== LTA4H – Leukotriene A(4) hydrolase in Oryctolagus cuniculus [G1SP54] ==

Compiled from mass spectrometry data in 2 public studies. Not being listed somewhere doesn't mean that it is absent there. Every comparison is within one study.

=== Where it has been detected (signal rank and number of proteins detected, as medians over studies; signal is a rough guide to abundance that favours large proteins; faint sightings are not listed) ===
heart left ventricle | rank 660 of 4300 (1 study)
liver | rank 430 of 1100 (1 study)
liver (Oryctolagus cuniculus with Rabbit haemorrhagic disease virus) | rank 500 of 1200 (1 study)